Brefeldin A-inhibited guanine nucleotide-exchange protein 5 (BIG5) in Arabidopsis thaliana

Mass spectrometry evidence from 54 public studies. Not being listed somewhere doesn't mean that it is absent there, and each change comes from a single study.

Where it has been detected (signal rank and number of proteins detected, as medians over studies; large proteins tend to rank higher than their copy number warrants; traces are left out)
- leaf epidermis (Arabidopsis thaliana with Fusarium graminearum) — no. 240 of 3600 (1 study)
- leaf epidermis — no. 290 of 3700 (1 study)
- cell suspension culture — no. 440 of 4800 (1 study)
- root — no. 850 of 5700 (6 studies, 460 to 1500)
- mature pollen — no. 720 of 3700 (1 study)
- whole plant — no. 840 of 4600 (5 studies, 780 to 2400)
- seedling — no. 1200 of 4500 (16 studies, middle half 800 to 1400)
- rosette — no. 1100 of 3100 (4 studies, 250 to 1500)
- seed — no. 1700 of 7800 (1 study)
- leaf — no. 1100 of 3000 (9 studies, middle half 880 to 1200)
- cultured cells — no. 1200 of 3500 (3 studies, 510 to 1400)
- shoot — no. 1800 of 4400 (5 studies, 730 to 2400)
- dry seed — no. 1800 of 2800 (1 study)

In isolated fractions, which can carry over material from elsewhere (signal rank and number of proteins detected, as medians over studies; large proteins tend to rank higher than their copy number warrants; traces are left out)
- cotyledon, soluble fraction — no. 130 of 1800 (1 study)
- inflorescence, nuclei-enriched extract — no. 640 of 3200 (1 study)
- chloroplasts — no. 840 of 3700 (1 study)
- cell suspension culture, soluble fraction — no. 1100 of 6000 (1 study)
- seed, polysomes — no. 1500 of 5300 (1 study)
- seed, monosomes — no. 1800 of 6300 (1 study)

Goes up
- Arabidopsis thaliana Col-0 plants | nitrogen starvation vs control with nitrogen | 1.6-fold (n=4)
- Arabidopsis thaliana plants | nitrogen starvation vs control with nitrogen, in atg5 knockout | 1.5-fold (n=4)

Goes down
- whole seedlings of Arabidopsis thaliana Col-0 grown 3 days in the dark | 48 h white light vs 0 h (etiolated) | 2.2-fold (n=3)

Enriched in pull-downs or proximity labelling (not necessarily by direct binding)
- anti-GFP pull-downs from nuclei-enriched leaf fractions of Arabidopsis thaliana plants infiltrated with Pseudomonas syringae pv. tomato DC3000 avrRps4 | EDS1-YFP pull-down vs TRB1-GFP pull-down | 5.2-fold (n=4)
- streptavidin pull-downs from biotin-treated rhm1-1 mutant seedlings expressing TurboID-YFP-LTI6b vs streptavidin pull-downs from biotin-treated rhm1-1 mutant seedlings without TurboID construct | TurboID-YFP-LTI6b pull-down vs untagged rhm1-1 background | 4.1-fold (n=3)